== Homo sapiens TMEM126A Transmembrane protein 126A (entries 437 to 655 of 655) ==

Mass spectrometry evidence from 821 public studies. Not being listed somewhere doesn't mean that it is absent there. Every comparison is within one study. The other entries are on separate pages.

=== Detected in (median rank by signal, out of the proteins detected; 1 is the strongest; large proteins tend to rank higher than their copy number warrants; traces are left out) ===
- K029A cells; no. 3700 of 6300 (1 study)
- PLB-985 cells; no. 3600 of 5900 (1 study)
- MOLT-4 cells; no. 3700 of 6100 (1 study)
- NALM-6 cells; no. 4300 of 8100 (1 study)
- HaCaT cells (Homo sapiens with Human alphaherpesvirus 1); no. 3600 of 5800 (1 study)
- foreskin fibroblasts; no. 4000 of 7200 (1 study)
- T-ALL cells; no. 4100 of 7500 (1 study)
- astrocytes; no. 3600 of 5600 (1 study)
- kidney tubules; no. 3400 of 5000 (1 study)
- OCI-AML5 cells; no. 3700 of 5900 (1 study)
- ARPE-19 cells; no. 4400 of 8300 (1 study)
- RS4;11 cells; no. 3700 of 5800 (1 study)
- umbilical vein endothelial cells; no. 3800 of 6000 (2 studies, 2900 to 4600)
- CD4+CCR6- T cells; no. 3400 of 5000 (1 study)
- Ewing sarcoma cells; no. 4200 of 7300 (1 study)
- OCI-AML3 cells; no. 3800 of 6000 (1 study)
- medulloblastoma; no. 4300 of 7700 (2 studies, 3600 to 5000)
- SUM159PT cells; no. 3700 of 5600 (5 studies, 2600 to 4300)
- SD-1 cells; no. 3700 of 5700 (1 study)
- astrocytes (Homo sapiens with Human immunodeficiency virus 1 with Severe acute respiratory syndrome coronavirus 2); no. 3700 of 5600 (1 study)
- astrocytes (Homo sapiens with Severe acute respiratory syndrome coronavirus 2); no. 3700 of 5600 (1 study)
- U251 cells; no. 4000 of 6600 (2 studies, 3400 to 4600)
- urothelial cells (Homo sapiens with BK polyomavirus); no. 4300 of 7500 (1 study)
- Mast97 cells; no. 4700 of 8700 (1 study)
- GAMG cells; no. 4300 of 7400 (1 study)
- SKOV3-IP1 cells; no. 4000 of 6300 (1 study)
- fibroblasts (Homo sapiens with Murine respirovirus); no. 4300 of 7300 (1 study)
- embryonic stem cells; no. 4600 of 8100 (4 studies, 2500 to 5600)
- Flp-In T-REx 293 cells; no. 4700 of 8300 (1 study)
- PL-21 cells; no. 3900 of 5700 (1 study)
- hTERT RPE-1 cells; no. 4500 of 7800 (2 studies, 3800 to 5300)
- OPM-2 cells; no. 4600 of 8100 (1 study)
- urothelial cells; no. 4400 of 7500 (1 study)
- Panc 10.05 cells; no. 3800 of 5500 (1 study)
- A549 cells (Homo sapiens with Simian adenovirus Y25 with Severe acute respiratory syndrome coronavirus 2); no. 4100 of 6400 (1 study)
- Ewing sarcoma xenograft tumors (Homo sapiens with Mus musculus); no. 3900 of 5600 (1 study)
- cervical squamous cell carcinoma cells; no. 4200 of 6300 (1 study)
- pluripotent stem cells; no. 3900 of 5600 (1 study)
- fibroblasts (Homo sapiens with Human betaherpesvirus 5); no. 4300 of 6900 (1 study)
- MAST109 cells; no. 4900 of 8700 (1 study)
- HUVEC-CS cells; no. 4000 of 5900 (1 study)
- SEM cells; no. 4800 of 8100 (1 study)
- SaOS-2 cells; no. 4500 of 7000 (1 study)
- Calu-3 cells (Homo sapiens with Severe acute respiratory syndrome coronavirus 2); no. 4600 of 7400 (3 studies, 2500 to 4700)
- iPSC-derived neuronal cells; no. 4700 of 7600 (1 study)
- A-498 cells; no. 4700 of 7400 (1 study)
- HFFF-TERT fibroblasts (Homo sapiens with Human betaherpesvirus 5); no. 4800 of 7800 (1 study)
- KCNR cells; no. 5100 of 8700 (1 study)
- Flp-In 293 cells; no. 4800 of 7700 (1 study)
- renal proximal tubular epithelial cells; no. 4800 of 7500 (1 study)
- BJ-5ta cells; no. 4500 of 6400 (1 study)
- medulloblastoma tumor; no. 5100 of 8300 (1 study)
- renal proximal tubular epithelial cells (Homo sapiens with BK polyomavirus); no. 4800 of 7500 (1 study)
- pancreatic neuroendocrine neoplasm; no. 4700 of 7000 (1 study)
- HFFF2 cells (Homo sapiens with Human betaherpesvirus 5); no. 4600 of 6800 (1 study)
- LM2 cells; no. 4800 of 7400 (1 study)
- KBM-7 cells; no. 4900 of 7500 (1 study)
- SNU-423 cells; no. 4600 of 6600 (1 study)
- lentoid bodies; no. 5500 of 8700 (1 study)
- JJN-3 cells; no. 5500 of 8400 (1 study)
- OCI-Ly1 cells; no. 5400 of 7900 (1 study)
- NCI-H929 cells; no. 5700 of 8500 (1 study)

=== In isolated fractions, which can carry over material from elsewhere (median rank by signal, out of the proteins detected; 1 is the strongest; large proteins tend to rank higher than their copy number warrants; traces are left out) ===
- DOK cells, migrasomes; no. 320 of 2300 (1 study)
- PNT2 cells, membranes; no. 420 of 3000 (1 study)
- HCT116 cells, mitochondria; no. 470 of 2700 (1 study)
- induced pluripotent stem cells, mitochondria-enriched membranes; no. 560 of 3300 (1 study)
- SH-SY5Y cells, mitochondria; no. 530 of 3000 (1 study)
- pancreatic stellate cells, cell surface; no. 420 of 1800 (1 study)
- SHEP21N cells, membranes; no. 570 of 3200 (1 study)
- HEK293T cells, mitochondria; no. 540 of 2800 (3 studies, 280 to 760)
- U2OS cells, mitochondria; no. 490 of 2100 (1 study)
- HEK293F cells, microsomes; no. 640 of 3500 (1 study)
- HEK293 cells, mitochondria; no. 890 of 6900 (3 studies, 460 to 1100)
- umbilical vein endothelial cells, mitochondria; no. 600 of 2900 (1 study)
- U2OS cells, mitochondria-enriched membranes; no. 720 of 3900 (1 study)
- RPMI 8226 cells, cell surface; no. 700 of 3400 (1 study)
- glioblastoma cells, mitochondria-associated membranes; no. 1100 of 7500 (1 study)
- U2OS cells, mitochondrial membranes; no. 780 of 3600 (1 study)
- HAP1 cells, mitochondria; no. 750 of 2700 (1 study)
- U2OS cells, chromatin; no. 840 of 3100 (1 study)
- angular gyrus, Sarkosyl-soluble fraction; no. 980 of 4000 (1 study)
- P493-6 cells, membranes; no. 810 of 2700 (1 study)
- 16HBE14o- cells, microvesicles; no. 970 of 3800 (1 study)
- rhabdomyosarcoma cells, membranes; no. 910 of 3300 (1 study)
- K562 cells, mitochondria; no. 910 of 3100 (1 study)
- IMR-90 cells, soluble fraction; no. 1400 of 7100 (1 study)
- AMO-1 cells, cell surface; no. 980 of 3300 (1 study)
- cerebral cortex, synaptoneurosomes; no. 1300 of 5400 (1 study)
- HCT116 cells, nucleus; no. 1200 of 4700 (1 study)
- retinal pigment epithelium, mitochondria-enriched fraction; no. 1200 of 4100 (1 study)
- SK-N-BE(2)-C cells, plasma membrane; no. 1400 of 4900 (1 study)
- cerebral cortex, microvessels; no. 1500 of 6100 (1 study)
- engineered vascular tissue, soluble extract; no. 1800 of 8100 (1 study)
- IMR-90 cells, insoluble fraction; no. 2100 of 7300 (1 study)

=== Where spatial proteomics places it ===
- mitochondrion; U2OS cells, NCI-H1568 cells, NCI-H1975 cells, NCI-H2009 cells, NCI-H727 cells, Flp-In 293 cells, MRC-5 cells, fibroblasts, liver, HEK293 cells, SGBS adipocytes, THP-1 cells, iNeurons, iPSC-CMs, A549 cells

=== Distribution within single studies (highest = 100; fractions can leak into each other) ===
- SK-BR-3 cells 100, HCC1569 cells 77, MCF7 cells 67, HCC1937 cells 66, down to HCC1187 cells 45
- T47D cells 100, MDA-MB-157 cells 70, SUM149PT cells 65, MCF7 cells 54, down to HCC38 cells 41
- hepatocytes 100, Kupffer cells 22, hepatic stellate cells 21, liver sinusoidal endothelial cells 17
- ME-1 cells 100, SET-2 cells 84, KG-1a cells 82, HEL92.1.7 cells 74, down to SIG-M5 cells 22
- SK-MEL-3 cells 100, SK-MEL-1 cells 71, RPMI-7951 cells 70, A375 cells 58, down to G-361 cells 49
- SU.86.86 cells 100, TT cells 95, COR-L24 cells 52, KYSE-270 cells 46
- PLC/PRF/5 cells 100, HepG2 cells 59, HuH-1 cells 59, HLF cells 58, down to PH5CH hepatocytes 23
- NCI-H1975 cells 100, BLM cells 93, SK-MEL-147 cells 83, K562 cells 69, down to A431 cells 39
- SW1990 cells 100, AsPC-1 cells 90, Panc 10.05 cells 61, HPAC cells 22, down to PANC-1 cells 21
- RKO cells 100, LNCaP cells 76, HepG2 cells 25, U2OS cells 21, down to HEK293 cells 3
- PLC/PRF/5 cells 100, HuH-1 cells 59, HepG2 cells 59, HLF cells 57, down to PH5CH-LTm cells 18
- CaOV3 cells 100, OVSAHO cells 83, KURAMOCHI cells 80, SK-OV-3 cells 64, down to NIH:OVCAR-3 cells 28
- fractions of MDA-MB-231 cells: motile vesicles 100, blebbisomes 72, large extracellular vesicles 23, small extracellular vesicles 1

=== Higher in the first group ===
- adipogenic differentiation (14 days) vs undifferentiated [human bone marrow-derived mesenchymal stromal cells expanded in culture]: 3.2x (n=5)
- triple-negative breast tumor vs matched adjacent non-tumor tissue [surgically resected breast tissue from patients with triple-negative breast cancer]: 1.5x (n=9)
- primary colorectal cancer tumour vs normal colon tissue [formalin-fixed paraffin-embedded tissue from colorectal cancer patients]: 1.6x (n=16)
- cortical organoids (IDMA medium) vs undifferentiated iPSCs [10-week cortical organoids differentiated from human induced pluripotent stem cells vs human induced pluripotent stem cells (UCLiOO017-A-1 line)]: 3.2x (n=3)
- cortical organoids (BrainPhys medium) vs undifferentiated iPSCs [10-week cortical organoids differentiated from human induced pluripotent stem cells vs human induced pluripotent stem cells (UCLiOO017-A-1 line)]: 4.1x (n=3)
- 30 days of differentiation vs undifferentiated stem cells [human neocortex-derived neuroepithelial stem cell cultures]: 2.1x (n=3)
- 60 days of differentiation vs undifferentiated stem cells [human neocortex-derived neuroepithelial stem cell cultures]: 3.8x (n=3)
- 90 days of differentiation vs undifferentiated stem cells [human neocortex-derived neuroepithelial stem cell cultures]: 3.7x (n=3)
- 120 days of differentiation vs undifferentiated stem cells [human neocortex-derived neuroepithelial stem cell cultures]: 2.9x (n=2)
- rosiglitazone vs solvent control [adipocytes differentiated in culture from stromal vascular fraction cells of human subcutaneous adipose tissue]: 2.7x (n=7)
- AAV5 triple transfection (72 h) vs mock transfection [human FreeStyle 293-F (HEK293) suspension cells]: 1.6x (n=3)
- MFN2-FLAG re-expression vs MFN2 knockout [human HEK293 cells]: 1.5x (n=5)
- Inflachromene (5 days) vs untreated [proliferative early-passage human IMR90 lung fibroblasts]: 1.8x (n=3)
- day 2 vs day 0 of neuronal differentiation [H9 human embryonic stem cells differentiating into induced neurons by NGN2 induction]: 1.4x (n=2)
- day 4 vs day 0 of neuronal differentiation [H9 human embryonic stem cells differentiating into induced neurons by NGN2 induction]: 1.8x (n=2)
- day 6 vs day 0 of neuronal differentiation [H9 human embryonic stem cells differentiating into induced neurons by NGN2 induction]: 2.1x (n=2)
- day 8 vs day 0 of neuronal differentiation [H9 human embryonic stem cells differentiating into induced neurons by NGN2 induction]: 2x (n=2); this study has 2 more such comparisons
- day 7 of neuronal induction vs undifferentiated iPSCs [human iPSC-derived cells carrying doxycycline-inducible NGN2, cultured feeder-free]: 1.6x (n=3)
- day 14 of neuronal induction vs undifferentiated iPSCs [human iPSC-derived cells carrying doxycycline-inducible NGN2, cultured feeder-free]: 1.8x (n=3)
- day 60 vs day 5 of maturation, wild type [human iPSC-derived cardiomyocytes]: 3.3x (n=3)
- day 60 vs day 5 of maturation, cTnC D65A mutant [human iPSC-derived cardiomyocytes]: 7.7x (n=3)
- day 7 of neuronal differentiation vs undifferentiated iPSCs [human KOLF2.1J iPSCs differentiated into neurons in culture]: 2.8x (n=5)
- day 10 of neuronal differentiation vs undifferentiated iPSCs [human KOLF2.1J iPSCs differentiated into neurons in culture]: 2.4x (n=5)
- day 14 of neuronal differentiation vs undifferentiated iPSCs [human KOLF2.1J iPSCs differentiated into neurons in culture]: 2.5x (n=5)
- day 21 of neuronal differentiation vs undifferentiated iPSCs [human KOLF2.1J iPSCs differentiated into neurons in culture]: 2.8x (n=5)
- day 28 of neuronal differentiation vs undifferentiated iPSCs [human KOLF2.1J iPSCs differentiated into neurons in culture]: 3.1x (n=5)
- day 5 vs day 3 of doxycycline-induced NGN3 differentiation [human NGN3-inducible iPSC-derived neurons (NGN3m line) differentiated in culture]: quantified only in Day 5 (n=3)
- day 7 of differentiation vs day 0 iPSCs [human Ff-I01 iPSCs differentiated into hepatocyte-like cells in 2D culture]: 1.5x (n=3)
- day 13 of differentiation vs day 0 iPSCs [human Ff-I01 iPSCs differentiated into hepatocyte-like cells in 2D culture]: 1.6x (n=3)
- day 17 of differentiation vs day 0 iPSCs [human Ff-I01 iPSCs differentiated into hepatocyte-like cells in 2D culture]: 2.9x (n=2)
- day 21 of differentiation vs day 0 iPSCs [human Ff-I01 iPSCs differentiated into hepatocyte-like cells in 2D culture]: 2.6x (n=3)
- apical-out suspension culture vs Matrigel culture, both in differentiation medium for 6 days [human jejunal enteroids derived from adult stem cells]: 2.1x (n=4)
- chronic BRAF-inhibitor resistant vs parental, both DMSO-treated [human K029A melanoma cells]: 1.3x (n=3)
- PMA vs untreated, in SNORD127-inactivated cells [human K562 cells with SNORD127 gene inactivated]: 1.7x (n=3)
- differentiation day 3 (72 h) vs proliferating myoblasts (day -1) [immortalized human KM155C25 skeletal muscle satellite cells]: 1.4x (n=3)
- differentiation day 4 (96 h) vs proliferating myoblasts (day -1) [immortalized human KM155C25 skeletal muscle satellite cells]: 1.4x (n=3)
- hepatocellular carcinoma vs intrahepatic cholangiocarcinoma on normal liver [fresh-frozen tumour tissue from patients with liver or bile duct cancers]: 1.8x (n=6)
- MALAT1 knockdown vs negative control [human LM3 hepatocellular carcinoma cells]: 3.7x (n=3)
- day 15 of differentiation vs day 0, wild type [human LUHMES cells differentiated towards neurons in culture]: 1.9x (n=3)
- RMC-7977 (168 h) vs DMSO [human PANC-1 pancreatic cancer cells]: 1.6x (n=3)
- day 59 duct-like organoids vs day 13 pancreatic progenitors [pancreatic cells differentiated in vitro from human embryonic stem cell line HUES8]: 1.7x (n=3)
- retinoic acid in 10% FBS for 6 days vs undifferentiated [human SH-SY5Y neuroblastoma cells]: 5.2x (n=3)
- retinoic acid then retinoic acid plus TPA in 10% FBS for 6 days vs undifferentiated [human SH-SY5Y neuroblastoma cells]: 3.7x (n=3)
- retinoic acid in 3% FBS for 6 days vs undifferentiated [human SH-SY5Y neuroblastoma cells]: 3.6x (n=3)
- retinoic acid then retinoic acid plus TPA in 3% FBS for 6 days vs undifferentiated [human SH-SY5Y neuroblastoma cells]: 2.6x (n=3)
- differentiation for 10 days vs undifferentiated, wild type [human SH-SY5Y neuroblastoma cells]: 1.9x (n=3)
- long-term endurance training vs untrained, in men [vastus lateralis skeletal muscle of adult men]: 1.7x (n=9)
- long-term endurance training vs untrained, in women [vastus lateralis skeletal muscle of adult women]: 1.4x (n=8)
- PMA-differentiated M0 macrophages vs undifferentiated THP-1 monocytes [PMA-differentiated human THP-1 macrophages vs human THP-1 cells]: 2.9x (n=3)
- DON vs untreated [human U937 promonocytic cells]: 1.3x (n=3)
- DON plus prostratin vs untreated [human U937 promonocytic cells]: 1.4x (n=3)
- TBXT-inhibiting DARPin D4 vs control DARPin E3_5, both with non-targeting sgRNA [human UM-Chor1 chordoma cells expressing Cas9]: 1.7x (n=3)
- TBXT-inhibiting DARPin D4 vs control DARPin E3_5, both with IGFBP3 knockout [human UM-Chor1 chordoma cells expressing Cas9]: 1.6x (n=3)

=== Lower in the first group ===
- EBV infection (7 days) vs uninfected [primary B cells isolated from human peripheral blood and cultured]: 1.5x (n=3)
- EBV infection (14 days) vs uninfected [primary B cells isolated from human peripheral blood and cultured]: 1.4x (n=3)
- dTAG ligand treatment vs untreated [human HCT116 cells with dTAG-tagged Symplekin]: 3.9x (n=4)
- MFN2 knockout vs wild type [human HEK293 cells]: 1.7x (n=5)
- HNF4A DNA-binding domain deletion vs wild type, at day 16 [immature hepatocytes (day 16 of differentiation) derived from human embryonic stem cells]: 2x (n=4)
- 25 µM mitragynine (24 h) vs DMSO vehicle [human HT-29 colorectal adenocarcinoma cells]: 2.6x (n=5)
- 50 µM mitragynine (24 h) vs DMSO vehicle [human HT-29 colorectal adenocarcinoma cells]: 1.9x (n=5)
- pancreatoblastoma vs normal [formalin-fixed paraffin-embedded pancreas tissue from people]: 2.5x (n=9)
- pancreatic ductal adenocarcinoma vs normal [formalin-fixed paraffin-embedded pancreas tissue from people]: 1.7x (n=9)
- fragile X syndrome vs control [neurons differentiated from human pluripotent stem cells]: quantified only in Control (n=4)
- palbociclib alone (enlarged) vs palbociclib plus Torin1 for 6 days [human RPE1 cells arrested in G1 with palbociclib]: 1.3x (n=3)
- CPSF6 knockdown vs non-silencing control, both at 32 °C [human U-2 OS osteosarcoma cells]: 1.8x (n=4)
- miR-141 overexpression vs scrambled control [human WPMY-1 prostate stromal cells]: quantified only in Scrambled control (n=3)

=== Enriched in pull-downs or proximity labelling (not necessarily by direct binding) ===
- HA-EDEM2 pull-down vs empty vector pull-down [anti-HA pull-downs from human A375 melanoma cells]: 25x (n=3)
- TMEM126A-Flag pull-down vs wild-type control, digitonin [anti-FLAG pull-downs from human cultured cells]: 1600x (n=3)
- NDUFA9 pull-down vs mitochondrial-targeted control, empty vector, DMSO [streptavidin pull-downs of mitochondrial fractions from human cultured cells expressing TurboID (BF) fusions]: 2.2x (n=3)
- ATP5A pull-down vs mitochondrial-targeted control, empty vector, DMSO [streptavidin pull-downs of mitochondrial fractions from human cultured cells expressing TurboID (BF) fusions]: 2.1x (n=3)
- x-alk-IAA probe with UV vs DMSO vehicle [neutravidin pull-downs of clicked probe-labeled proteins from human epithelial cancer cells]: quantified only in x-alk-IAA UV (n=4)
- x-alk-IAA probe with UV vs without UV [neutravidin pull-downs of clicked probe-labeled proteins from human epithelial cancer cells]: quantified only in x-alk-IAA UV (n=4)
- x-alk-TA probe with UV vs without UV [neutravidin pull-downs of clicked probe-labeled proteins from human epithelial cancer cells]: 3x (n=4)
- wild-type envelope pull-down vs control pull-down [anti-FLAG pull-downs from human HaCaT keratinocytes expressing FLAG-tagged dengue virus envelope protein]: 3.2x (n=3)
- AGT-Mi-expressing cells vs untransfected cells, anti-AGT pull-down [anti-AGT immunoprecipitates from human HEK293 cells]: 2.6x (n=3)
- FLAG-SFXN4 pull-down vs control pull-down [anti-FLAG pull-downs from human HEK293 cells]: 9.6x (n=3)
- FLAG-TOM20 pull-down vs control pull-down [anti-FLAG pull-downs of mitochondria from human HEK293 Flp-In T-REx cells]: 3.6x (n=4)
- FICD-FLAG pull-down vs untagged FICD control [anti-FLAG pull-downs from human HEK293T cells co-expressing FICD and PLD3]: quantified only in FICD-FLAG bait (n=3)
- TOMM22-FLAG pull-down vs empty vector pull-down [anti-FLAG pull-downs from mitochondria of human HEK293T cells]: 3x (n=4)
- TOMM22-FLAG pull-down vs empty vector pull-down, both after tBu-PhoX crosslinking [anti-FLAG pull-downs from mitochondria of human HEK293T cells]: 3.8x (n=5)
- AFG3L2-His pull-down vs cells without His-tagged bait [anti-His pull-downs from human HEK293T Flp-In T-REx cells after DSP cross-linking and digitonin lysis]: 20x (n=4)
- AFG3L2 E408Q-His pull-down vs cells without His-tagged bait [anti-His pull-downs from human HEK293T Flp-In T-REx cells after DSP cross-linking and digitonin lysis]: 14x (n=4)
- POU5F1B-HA pull-down vs GFP control [anti-HA pull-downs from human HT29 colorectal cancer cells with doxycycline-induced transgene]: 3.9x (n=3)
- ATG7(2) pull-down vs empty vector pull-down [anti-FLAG pull-downs from human Huh7 cells]: 2.4x (n=3)
- ATG7(2) pull-down vs uninduced control pull-down [anti-FLAG pull-downs from human Huh7 cells]: 2x (n=3)
- E273T envelope pull-down vs control pull-down [anti-FLAG pull-downs from human Huh7 cells expressing FLAG-tagged dengue virus envelope protein]: 9.7x (n=3)
- STAT1-TurboID vs TurboID-GFP, no IFN-α2 [streptavidin pull-downs of biotinylated proteins from human MRC-5/hTERT lung fibroblasts expressing TurboID fusions]: quantified only in STAT1 0 min (n=3)
- probe 1 vs Navtemadlin alone without probe [streptavidin-enriched proteins from human SJSA-1 cells photo-crosslinked with clickable probes]: quantified only in Probe 1 (n=4)
- probe 2 vs Navtemadlin alone without probe [streptavidin-enriched proteins from human SJSA-1 cells photo-crosslinked with clickable probes]: quantified only in Probe 2 (n=4)
- OB-b3 probe (1 µM) vs null probe (20 µM) [biotin-azide Neutravidin pull-downs of photo-crosslinked probe-labelled proteins from human SJSA-1 cells]: quantified only in OB-b3 probe (n=4)
- OP-1 probe (10 µM) vs null probe (20 µM) [biotin-azide Neutravidin pull-downs of photo-crosslinked probe-labelled proteins from human SJSA-1 cells]: quantified only in OP-1 probe (n=4)
- PP-2 probe (5 µM) vs null probe (20 µM) [biotin-azide Neutravidin pull-downs of photo-crosslinked probe-labelled proteins from human SJSA-1 cells]: quantified only in PP-2 probe (n=4)

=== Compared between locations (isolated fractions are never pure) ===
- density fraction 7 (mitochondria-enriched EVs) vs fraction 4 (endo-lysosomal-enriched EVs) [extracellular vesicles isolated by density gradient from postmortem brain tissue of individuals with Alzheimer's disease]: 8.3x higher (n=8)
- membrane/organelle fraction vs cytosol, resting cells [Homo sapiens CD4+ T cells]: 3.1x higher (n=3)
- nuclear vs cytoplasmic fraction, mock-infected [Homo sapiens foreskin fibroblasts]: 1.5x higher (n=3)
- HBMEC/ciB vs hCMEC/D3 plasma membrane [Homo sapiens plasma membrane]: 1.6x higher (n=3)
- nuclear fraction vs cytoplasmic fraction [Homo sapiens HEK293F cells]: 3.4x higher (n=4)
- hepatic stellate cells vs hepatocytes [Homo sapiens]: 3.1x lower (n=3)
- HepG2 cells vs PH5CH hepatocytes [Homo sapiens]: 2.5x higher (n=3)
- HLE cells vs PH5CH hepatocytes [Homo sapiens]: 2.1x higher (n=3)
- hiPS cells vs HEK293 cells, both carrying inducible KRAB-dCas9 [Homo sapiens]: 2.7x higher (n=3)
- KURAMOCHI vs NIHOVCAR3 cells [Homo sapiens]: 2.8x higher (n=6)
- liver sinusoidal endothelial cells vs hepatocytes [Homo sapiens]: 5.9x lower (n=3)
- MoVes vs small EVs [extracellular vesicles from human MDA-MB-231 breast cancer cells]: 330x higher (n=3)
- hSYN1::dTomato+ neurons vs SOX2::EGFP+ progenitors at day 60 [Homo sapiens]: 1.7x higher (n=3)
- hSYN1::dTomato+ neurons vs SOX2::EGFP+ progenitors at day 90 [Homo sapiens]: 1.7x higher (n=3)
- hSYN1::dTomato+ neurons vs SOX2::EGFP+ progenitors at day 120 [Homo sapiens]: 1.3x higher (n=3)
- PC3 vs 22RV1 cells, both vehicle controls in full medium [Homo sapiens]: 2.2x lower (n=2)
- type II vs type I fibers, before training [Homo sapiens skeletal muscle]: 1.6x lower (n=12)
- whole adipose tissue vs stromal vascular fraction [Homo sapiens]: 1.9x higher (n=7)